**TG 20:4_44:7**

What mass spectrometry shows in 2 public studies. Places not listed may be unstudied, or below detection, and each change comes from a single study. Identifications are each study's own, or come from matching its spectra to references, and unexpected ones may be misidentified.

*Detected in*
- liver (Mus musculus)	1 study
- liver tumor (Mus musculus)	1 study

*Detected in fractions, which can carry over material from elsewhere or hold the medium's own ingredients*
- SH-SY5Y cells, endolysosomes (Homo sapiens)	1 study

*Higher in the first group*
- hepatocellular carcinoma tumor tissue of adult male C57BL/6N mice vs liver of adult male C57BL/6N mice | tumor vs adjacent liver, high fat diet with diethylnitrosamine | 6x (n=4)